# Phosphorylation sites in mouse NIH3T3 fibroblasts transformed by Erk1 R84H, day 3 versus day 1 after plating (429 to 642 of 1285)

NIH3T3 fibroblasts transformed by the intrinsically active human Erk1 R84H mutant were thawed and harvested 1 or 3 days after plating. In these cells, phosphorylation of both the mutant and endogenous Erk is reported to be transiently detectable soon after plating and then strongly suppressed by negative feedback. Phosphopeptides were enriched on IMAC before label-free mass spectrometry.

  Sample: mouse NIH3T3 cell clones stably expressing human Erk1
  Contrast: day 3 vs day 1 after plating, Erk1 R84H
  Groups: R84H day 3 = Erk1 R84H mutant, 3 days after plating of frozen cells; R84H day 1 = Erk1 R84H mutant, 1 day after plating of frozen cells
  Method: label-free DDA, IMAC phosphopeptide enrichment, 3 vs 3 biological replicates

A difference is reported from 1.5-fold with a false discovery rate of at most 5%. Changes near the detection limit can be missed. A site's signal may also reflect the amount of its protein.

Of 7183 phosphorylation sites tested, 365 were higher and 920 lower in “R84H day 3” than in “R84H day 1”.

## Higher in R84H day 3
Zc3h13 S907 and/or S909 (Zinc finger CCCH domain-containing protein 13) [E9Q784]: 2.4x, 3/3 agree; Akap13 S2308 (A-kinase anchor protein 13) [E9Q394]: 2.4x, 3/3 agree; Vim S73 (Vimentin) [P20152]: 2.4x, 3/3 agree; Osbpl3 S33 (Oxysterol-binding protein-related protein 3) [Q9DBS9]: 2.4x, 3/3 agree; Hexim2 S52 (Protein HEXIM2) [Q3TVI4]: 2.4x, 3/3 agree; Kdm1a S132 (Lysine-specific histone demethylase 1A) [Q6ZQ88]: 2.4x, 3/3 agree; Chd8 S1422 (Chromodomain-helicase-DNA-binding protein 8) [Q09XV5]: 2.4x, 3/3 agree; Ddhd2 S447 (Triacylglycerol hydrolase DDHD2) [Q80Y98]: 2.4x, 3/3 agree.
Pcm1 S870 (Pericentriolar material 1 protein) [Q9R0L6]: 2.4x, 3/3 agree; Hnrnpu S58 (Heterogeneous nuclear ribonucleoprotein U) [Q8VEK3]: 2.4x, 3/3 agree; Hdgfl2 S628 (Hepatoma-derived growth factor-related protein 2) [Q3UMU9]: 2.4x, 3/3 agree; Bclaf1 S221 (Bcl-2-associated transcription factor 1) [Q8K019]: 2.4x, 3/3 agree; Nherf1 S285 (Na(+)/H(+) exchange regulatory cofactor NHE-RF1) [P70441]: 2.4x, 3/3 agree; Myof T1768 (Myoferlin) [Q69ZN7]: 2.4x, 3/3 agree; Trmt10c S85 (tRNA methyltransferase 10 homolog C) [Q3UFY8]: 2.4x, 3/3 agree; Gemin8 S181 (Gem-associated protein 8) [Q8BHE1]: 2.4x, 3/3 agree.
Tns2 S941 (Tensin-2) [Q8CGB6]: 2.3x, 3/3 agree; Adgra2 S1104 (Adhesion G protein-coupled receptor A2) [Q91ZV8]: 2.3x, 3/3 agree; Clk3 S135 (Dual specificity protein kinase CLK3) [O35492]: 2.3x, 3/3 agree; Myh10 S1952 (Myosin-10) [Q61879]: 2.3x, 3/3 agree; Ccdc61 S330 (Centrosomal protein CCDC61) [Q3UJV1]: 2.3x, 3/3 agree; Fbln2 S386 (Fibulin-2) [P37889]: 2.3x, 3/3 agree; Flna S968 (Filamin-A) [Q8BTM8]: 2.3x, 3/3 agree; Apbb2 S380 (Amyloid beta precursor protein binding family B member 2) [Q9DBR4]: 2.3x, 3/3 agree.
Cdk12 S382 (Cyclin-dependent kinase 12) [Q14AX6]: 2.3x, 3/3 agree; Cdk12 S384 (Cyclin-dependent kinase 12) [Q14AX6]: 2.3x, 3/3 agree; Cdc42bpa S1708 (Serine/threonine-protein kinase MRCK alpha) [Q3UU96]: 2.3x, 3/3 agree; Washc2 S1067 (WASH complex subunit 2) [Q6PGL7]: 2.3x, 2/2 agree; Bcl9l S21 (B-cell CLL/lymphoma 9-like protein) [Q67FY2]: 2.3x, 3/3 agree; Il16 S917 (Pro-interleukin-16) [O54824]: 2.3x, 3/3 agree; Ppfibp1 S753 (Liprin-beta-1) [Q8C8U0]: 2.3x, 3/3 agree; Pla2g4a S434 (Cytosolic phospholipase A2) [P47713]: 2.3x, 3/3 agree.
Il16 S557 (Pro-interleukin-16) [O54824]: 2.3x, 3/3 agree; Srrm2 S1517 (Serine/arginine repetitive matrix protein 2) [Q8BTI8]: 2.3x, 3/3 agree; Nop56 S529 (Nucleolar protein 56) [Q9D6Z1]: 2.3x, 3/3 agree; Tln1 S405 (Talin-1) [P26039]: 2.3x, 3/3 agree; Rplp2 S86 (Large ribosomal subunit protein P2) [P99027]: 2.3x, 3/3 agree; Smarcc2 S286 (SWI/SNF complex subunit SMARCC2) [Q6PDG5]: 2.3x, 3/3 agree; Pds5b S1257 (Sister chromatid cohesion protein PDS5 homolog B) [Q4VA53]: 2.2x, 3/3 agree; Parn S569 (Poly(A)-specific ribonuclease PARN) [Q8VDG3]: 2.2x, 3/3 agree.
Traf3ip1 S358 (TRAF3-interacting protein 1) [Q149C2]: 2.2x, 3/3 agree; Utp18 S118 (U3 small nucleolar RNA-associated protein 18 homolog) [Q5SSI6]: 2.2x, 3/3 agree; Tle3 S240 (Transducin-like enhancer protein 3) [Q08122]: 2.2x, 3/3 agree; Frmd6 S450 (FERM domain-containing protein 6) [Q8C0V9]: 2.2x, 3/3 agree; Usp4 S680 (Ubiquitin carboxyl-terminal hydrolase 4) [P35123]: 2.2x, 3/3 agree; Irf2bp2 S343 (Interferon regulatory factor 2-binding protein 2) [E9Q1P8]: 2.2x, 3/3 agree; Eva1b T88 (Protein eva-1 homolog B) [Q8K2Y3]: 2.2x, 3/3 agree; Tjp1 S337 (Tight junction protein 1) [P39447]: 2.2x, 3/3 agree.
Wdr44 S563 (WD repeat-containing protein 44) [Q6NVE8]: 2.2x, 3/3 agree; Flcn S62 (Folliculin) [Q8QZS3]: 2.2x, 3/3 agree; Srrm2 S1194 (Serine/arginine repetitive matrix protein 2) [Q8BTI8]: 2.2x, 3/3 agree; Zhx1 S47 (Zinc fingers and homeoboxes protein 1) [P70121]: 2.2x, 3/3 agree; Zhx1 S48 (Zinc fingers and homeoboxes protein 1) [P70121]: 2.2x, 3/3 agree; Srrm2 S1399 (Serine/arginine repetitive matrix protein 2) [Q8BTI8]: 2.2x, 3/3 agree; Larp1 T626 (La-related protein 1) [Q6ZQ58]: 2.2x, 3/3 agree; Dido1 S806 (Death-inducer obliterator 1) [Q8C9B9]: 2.2x, 3/3 agree.
Pcyt1a S319 (Choline-phosphate cytidylyltransferase A) [P49586]: 2.2x, 3/3 agree; Sdcbp S6 (Syntenin-1) [O08992]: 2.2x, 3/3 agree; Eva1b T157 (Protein eva-1 homolog B) [Q8K2Y3]: 2.2x, 3/3 agree; Clic1 S156 (Chloride intracellular channel protein 1) [Q9Z1Q5]: 2.2x, 3/3 agree; Washc2 S159 (WASH complex subunit 2) [Q6PGL7]: 2.2x, 3/3 agree; Prpf38a S194 (Pre-mRNA-splicing factor 38A) [Q4FK66]: 2.1x, 3/3 agree; Helb S402 (DNA helicase B) [Q6NVF4]: 2.1x, 3/3 agree; Yipf1 S61 (Protein YIPF1) [Q91VU1]: 2.1x, 3/3 agree.
Srrm2 S1869 (Serine/arginine repetitive matrix protein 2) [Q8BTI8]: 2.1x, 3/3 agree; Myo9b S1949 (Unconventional myosin-IXb) [Q9QY06]: 2.1x, 3/3 agree; Ankrd17 S1695 (Ankyrin repeat domain-containing protein 17) [Q99NH0]: 2.1x, 3/3 agree; Rnh1 S2 (Ribonuclease inhibitor) [Q91VI7]: 2.1x, 2/2 agree; Srrm2 S1535 (Serine/arginine repetitive matrix protein 2) [Q8BTI8]: 2.1x, 3/3 agree; Anks1a S679 (Ankyrin repeat and SAM domain-containing protein 1A) [P59672]: 2.1x, 3/3 agree; Stk10 S454 (Serine/threonine-protein kinase 10) [O55098]: 2.1x, 2/2 agree; Rcor1 S254 (REST corepressor 1) [Q8CFE3]: 2.1x, 3/3 agree.
Pcyt1a S331 (Choline-phosphate cytidylyltransferase A) [P49586]: 2.1x, 3/3 agree; Prune2 S1518 (Protein prune homolog 2) [Q52KR3]: 2.1x, 3/3 agree; Hsp90ab1 S226 (Heat shock protein HSP 90-beta) [P11499]: 2.1x, 3/3 agree; Uba1 S835 (Ubiquitin-like modifier-activating enzyme 1) [Q02053]: 2.1x, 3/3 agree; Pkn1 S540 (Serine/threonine-protein kinase N1) [P70268]: 2.1x, 2/2 agree; Fn1 S2475 (Fibronectin) [P11276]: 2.1x, 3/3 agree; Nckipsd S260 (NCK-interacting protein with SH3 domain) [Q9ESJ4]: 2.1x, 3/3 agree; Ptges3 S151 (Prostaglandin E synthase 3) [Q9R0Q7]: 2.1x, 3/3 agree.
Jmjd1c S135 (Probable JmjC domain-containing histone demethylation protein 2C) [Q69ZK6]: 2.1x, 3/3 agree; Lrrfip1 S649 (Leucine-rich repeat flightless-interacting protein 1) [Q3UZ39]: 2.1x, 3/3 agree; Kdm1a S138 (Lysine-specific histone demethylase 1A) [Q6ZQ88]: 2.1x, 3/3 agree; Ncor2 S152 (Nuclear receptor corepressor 2) [Q9WU42]: 2.1x, 3/3 agree; Med12 S636 (Mediator of RNA polymerase II transcription subunit 12) [A2AGH6]: 2.1x, 3/3 agree; Ctr9 S941 (RNA polymerase-associated protein CTR9 homolog) [Q62018]: 2x, 3/3 agree; Ank2 S846 (Ankyrin-2) [Q8C8R3]: 2x, 3/3 agree; Bcl9 S104 (B-cell CLL/lymphoma 9 protein) [Q9D219]: 2x, 3/3 agree.
Sash1 S831 (SAM and SH3 domain-containing protein 1) [P59808]: 2x, 3/3 agree; Ncor2 S149 (Nuclear receptor corepressor 2) [Q9WU42]: 2x, 3/3 agree; Vcpip1 S997 (Deubiquitinating protein VCPIP1) [Q8CDG3]: 2x, 3/3 agree; Fbxl20 T417 (F-box/LRR-repeat protein 20) [Q9CZV8]: 2x, 3/3 agree; Cdkn1b S10 (Cyclin-dependent kinase inhibitor 1B) [P46414]: 2x, 3/3 agree; Dcaf6 S863 and/or S866 (DDB1- and CUL4-associated factor 6) [Q9DC22]: 2x, 3/3 agree; Ncl S616 (Nucleolin) [P09405]: 2x, 3/3 agree; Pcm1 S859 (Pericentriolar material 1 protein) [Q9R0L6]: 2x, 3/3 agree.
Chd2 S1365 (Chromodomain-helicase-DNA-binding protein 2) [E9PZM4]: 2x, 3/3 agree; Myh10 S1956 (Myosin-10) [Q61879]: 2x, 3/3 agree; Irs1 S1214 (Insulin receptor substrate 1) [P35569]: 2x, 3/3 agree; Srrm2 S775 (Serine/arginine repetitive matrix protein 2) [Q8BTI8]: 2x, 3/3 agree; Eif3b S120 (Eukaryotic translation initiation factor 3 subunit B) [Q8JZQ9]: 2x, 3/3 agree; Tns2 S1087 (Tensin-2) [Q8CGB6]: 2x, 3/3 agree; Dock7 S452 (Dedicator of cytokinesis protein 7) [Q8R1A4]: 2x, 3/3 agree; Rin1 S446 (Ras and Rab interactor 1) [Q921Q7]: 2x, 3/3 agree.
Arhgap35 S975 (Rho GTPase-activating protein 35) [Q91YM2]: 2x, 3/3 agree; Hexim1 S103 (Protein HEXIM1) [Q8R409]: 2x, 3/3 agree; Zzef1 S1475 (Zinc finger ZZ-type and EF-hand domain-containing protein 1) [Q5SSH7]: 2x, 3/3 agree.

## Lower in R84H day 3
Plxna1 S1633 (Plexin-A1) [P70206]: 5.3x, 3/3 agree; Marcks S163 (Myristoylated alanine-rich C-kinase substrate) [P26645]: 5.3x, 3/3 agree; Ptpn14 S578 (Tyrosine-protein phosphatase non-receptor type 14) [Q62130]: 5.2x, 3/3 agree; Arhgef17 S414 (Rho guanine nucleotide exchange factor 17) [Q80U35]: 5.2x, 3/3 agree; Synpo S805 (Synaptopodin) [Q8CC35]: 5.2x, 2/2 agree; Lrch3 S419 (DISP complex protein LRCH3) [Q8BVU0]: 5.2x, 2/2 agree; Dnmt1 S15 (DNA (cytosine-5)-methyltransferase 1) [P13864]: 5.2x, 3/3 agree; Mki67 S2017 (Proliferation marker protein Ki-67) [E9PVX6]: 5.2x, 2/2 agree; Sbf1 S1047 (Myotubularin-related protein 5) [Q6ZPE2]: 5.1x, 2/2 agree; Arhgef12 T736 (Rho guanine nucleotide exchange factor 12) [Q8R4H2]: 5.1x, 2/2 agree; Rps20 T9 (Small ribosomal subunit protein uS10) [P60867]: 5.1x, 3/3 agree; Luzp1 S746 (Leucine zipper protein 1) [Q8R4U7]: 5.1x, 3/3 agree; Sipa1 S65 (Signal-induced proliferation-associated protein 1) [P46062]: 5.1x, 3/3 agree; Gapvd1 S746 (GTPase-activating protein and VPS9 domain-containing protein 1) [Q6PAR5]: 5.1x, 2/2 agree; Zmym4 S161 (Zinc finger MYM-type protein 4) [A2A791]: 5x, 3/3 agree; Osbpl11 S179 (Oxysterol-binding protein-related protein 11) [Q8CI95]: 5x, 2/2 agree; Zfp36l1 S92 (mRNA decay activator protein ZFP36L1) [P23950]: 5x, 2/2 agree; Dock7 S439 (Dedicator of cytokinesis protein 7) [Q8R1A4]: 5x, 2/2 agree; Cdc6 S55 (Cell division control protein 6 homolog) [O89033]: 5x, 3/3 agree; Stk10 S13 (Serine/threonine-protein kinase 10) [O55098]: 5x, 2/2 agree; Gigyf2 S140 (GRB10-interacting GYF protein 2) [Q6Y7W8]: 4.9x, 2/2 agree; Clip1 T286 (CAP-Gly domain-containing linker protein 1) [Q922J3]: 4.9x, 3/3 agree; Rptor S859 (Regulatory-associated protein of mTOR) [Q8K4Q0]: 4.9x, 2/2 agree; Marcks S156 (Myristoylated alanine-rich C-kinase substrate) [P26645]: 4.9x, 3/3 agree; Fip1l1 T481 (Pre-mRNA 3'-end-processing factor FIP1) [Q9D824]: 4.9x, 2/2 agree; Abi1 S296 (Abl interactor 1) [Q8CBW3]: 4.9x, 3/3 agree; Aff4 S1055 (AF4/FMR2 family member 4) [Q9ESC8]: 4.9x, 3/3 agree; Dsn1 S331 (Kinetochore-associated protein DSN1 homolog) [Q9CYC5]: 4.9x, 2/2 agree; Gimap9 T7 (GTPase IMAP family member 9) [G3X987]: 4.9x, 2/2 agree.
Fzr1 S70 (Fizzy-related protein homolog) [Q9R1K5]: 4.8x, 3/3 agree; Scrib S1389 (Protein scribble homolog) [Q80U72]: 4.8x, 3/3 agree; Tsc2 S939 (Tuberin) [Q61037]: 4.8x, 2/2 agree; Ptpn21 S637 (Tyrosine-protein phosphatase non-receptor type 21) [Q62136]: 4.8x, 3/3 agree; Atxn2l S683 (Ataxin-2-like protein) [Q7TQH0]: 4.8x, 3/3 agree; Jpt2 S97 (Jupiter microtubule associated homolog 2) [Q6PGH2]: 4.8x, 3/3 agree; Gatad2b S487 (Transcriptional repressor p66-beta) [Q8VHR5]: 4.8x, 3/3 agree; Kif20a S876 (Kinesin-like protein KIF20A) [P97329]: 4.8x, 2/2 agree; Agap1 T836 (Arf-GAP with GTPase, ANK repeat and PH domain-containing protein 1) [Q8BXK8]: 4.8x, 3/3 agree; Fam193a S1151 (Protein FAM193A) [Q8CGI1]: 4.8x, 2/2 agree; Tmpo T207 (Lamina-associated polypeptide 2, isoforms beta/delta/epsilon/gamma) [Q61029]: 4.8x, 3/3 agree; Tram1 S365 (Translocating chain-associated membrane protein 1) [Q91V04]: 4.8x, 3/3 agree; Slc9a1 S609 (Sodium/hydrogen exchanger 1) [Q61165]: 4.8x, 2/2 agree; Hmga1 T53 (High mobility group protein HMG-I/HMG-Y) [P17095]: 4.8x, 2/2 agree; Phldb2 S203 (Pleckstrin homology-like domain family B member 2) [Q8K1N2]: 4.7x, 3/3 agree; Sh3pxd2a T256 (SH3 and PX domain-containing protein 2A) [O89032]: 4.7x, 3/3 agree; Cnnm4 S661 (Metal transporter CNNM4) [Q69ZF7]: 4.7x, 3/3 agree; Mki67 S2934 (Proliferation marker protein Ki-67) [E9PVX6]: 4.7x, 3/3 agree; Palld S1129 (Palladin) [Q9ET54]: 4.7x, 2/2 agree; Mybbp1a T1277 (Myb-binding protein 1A) [Q7TPV4]: 4.7x, 2/2 agree; Cavin1 T304 (Caveolae-associated protein 1) [O54724]: 4.7x, 3/3 agree; Gapvd1 S902 (GTPase-activating protein and VPS9 domain-containing protein 1) [Q6PAR5]: 4.7x, 3/3 agree; Ptpn21 S799 (Tyrosine-protein phosphatase non-receptor type 21) [Q62136]: 4.7x, 2/2 agree; Zdhhc5 S380 (Palmitoyltransferase ZDHHC5) [Q8VDZ4]: 4.6x, 2/2 agree; Irs1 S325 (Insulin receptor substrate 1) [P35569]: 4.6x, 3/3 agree; Pola2 S126 (DNA polymerase alpha subunit B) [P33611]: 4.6x, 3/3 agree; Irs1 S307 (Insulin receptor substrate 1) [P35569]: 4.6x, 2/2 agree; Bcl9l S102 (B-cell CLL/lymphoma 9-like protein) [Q67FY2]: 4.6x, 2/2 agree; Eml3 S177 (Echinoderm microtubule-associated protein-like 3) [Q8VC03]: 4.6x, 3/3 agree.
Rps11 S67 (Small ribosomal subunit protein uS17) [P62281]: 4.5x, 3/3 agree; Sipa1 S53 (Signal-induced proliferation-associated protein 1) [P46062]: 4.5x, 3/3 agree; Emg1 S16 (Ribosomal RNA small subunit methyltransferase NEP1) [O35130]: 4.5x, 2/2 agree; Bclaf1 S523 (Bcl-2-associated transcription factor 1) [Q8K019]: 4.5x, 2/2 agree; Lysmd2 S5 (LysM and putative peptidoglycan-binding domain-containing protein 2) [Q9D7V2]: 4.5x, 3/3 agree; Ncaph S25 (Condensin complex subunit 2) [Q8C156]: 4.5x, 2/2 agree; Flii S436 (Protein flightless-1 homolog) [Q9JJ28]: 4.5x, 3/3 agree; Ndc1 S434 (Nucleoporin NDC1) [Q8VCB1]: 4.5x, 2/2 agree; Rrp1b S672 (Ribosomal RNA processing protein 1 homolog B) [Q91YK2]: 4.5x, 3/3 agree; Rpl29 S31 (Large ribosomal subunit protein eL29) [P47915]: 4.5x, 3/3 agree; Clasp2 S376 (CLIP-associating protein 2) [Q8BRT1]: 4.5x, 2/2 agree; Gas2l1 S482 (GAS2-like protein 1) [Q8JZP9]: 4.5x, 2/2 agree; Lats1 S463 (Serine/threonine-protein kinase LATS1) [Q8BYR2]: 4.4x, 3/3 agree; Zfp36l2 S127 (mRNA decay activator protein ZFP36L2) [P23949]: 4.4x, 3/3 agree; Arfgap3 S241 (ADP-ribosylation factor GTPase-activating protein 3) [Q9D8S3]: 4.4x, 3/3 agree; Cdc42bpa S1532 (Serine/threonine-protein kinase MRCK alpha) [Q3UU96]: 4.4x, 2/2 agree; Sipa1l1 S208 (Signal-induced proliferation-associated 1-like protein 1) [Q8C0T5]: 4.4x, 3/3 agree; Pds5b T1121 (Sister chromatid cohesion protein PDS5 homolog B) [Q4VA53]: 4.4x, 3/3 agree; Jade1 S735 (Protein Jade-1) [Q6ZPI0]: 4.4x, 3/3 agree; Pakap S936 (PALM2-AKAP2 fusion protein) [O54931]: 4.4x, 3/3 agree; Mybbp1a S1325 (Myb-binding protein 1A) [Q7TPV4]: 4.4x, 3/3 agree; Cobll1 T319 (Cordon-bleu protein-like 1) [Q3UMF0]: 4.4x, 3/3 agree; Map4 S914 (Microtubule-associated protein 4) [P27546]: 4.4x, 3/3 agree; Rapgef2 S585 (Rap guanine nucleotide exchange factor 2) [Q8CHG7]: 4.4x, 2/2 agree; Cdk18 S66 (Cyclin-dependent kinase 18) [Q04899]: 4.4x, 3/3 agree; Gtf2e2 S31 (General transcription factor IIE subunit 2) [Q9D902]: 4.3x, 3/3 agree; Ctdspl2 S134 (CTD small phosphatase-like protein 2) [Q8BG15]: 4.3x, 2/2 agree; Grb10 S455 (Growth factor receptor-bound protein 10) [Q60760]: 4.3x, 3/3 agree; Ahctf1 T1954 (Protein ELYS) [Q8CJF7]: 4.3x, 2/2 agree.
Cep170b S1122 (Centrosomal protein of 170 kDa protein B) [Q80U49]: 4.3x, 3/3 agree; Incenp S72 (Inner centromere protein) [Q9WU62]: 4.3x, 3/3 agree; Cep170 S963 (Centrosomal protein of 170 kDa) [Q6A065]: 4.3x, 2/2 agree; H1-3 T18 (Histone H1.3) [P43277]: 4.3x, 3/3 agree; Lin54 S314 (Protein lin-54 homolog) [Q571G4]: 4.3x, 3/3 agree; Mki67 S767 (Proliferation marker protein Ki-67) [E9PVX6]: 4.2x, 3/3 agree; Nup98 T670 (Nuclear pore complex protein Nup98-Nup96) [Q6PFD9]: 4.2x, 3/3 agree; Ankrd17 S1696 (Ankyrin repeat domain-containing protein 17) [Q99NH0]: 4.2x, 3/3 agree; Limd2 S30 (LIM domain-containing protein 2) [Q8BGB5]: 4.2x, 3/3 agree; Zc3h11a S740 (Zinc finger CCCH domain-containing protein 11A) [Q6NZF1]: 4.2x, 3/3 agree; Pacs2 S387 (Phosphofurin acidic cluster sorting protein 2) [Q3V3Q7]: 4.1x, 2/2 agree; Zfp36l1 S54 (mRNA decay activator protein ZFP36L1) [P23950]: 4.1x, 3/3 agree; Cavin2 S307 (Caveolae-associated protein 2) [Q63918]: 4.1x, 2/2 agree; Srrm2 S2084 (Serine/arginine repetitive matrix protein 2) [Q8BTI8]: 4.1x, 3/3 agree; Mast2 S1194 (Microtubule-associated serine/threonine-protein kinase 2) [Q60592]: 4.1x, 2/2 agree; Sh3pxd2a S1008 (SH3 and PX domain-containing protein 2A) [O89032]: 4.1x, 2/2 agree; Marcksl1 S104 (MARCKS-related protein) [P28667]: 4.1x, 3/3 agree; Pard3 S1312 (Partitioning defective 3 homolog) [Q99NH2]: 4.1x, 2/2 agree; Rai14 S293 (Ankycorbin) [Q9EP71]: 4x, 2/2 agree; Cdk16 S153 (Cyclin-dependent kinase 16) [Q04735]: 4x, 2/2 agree.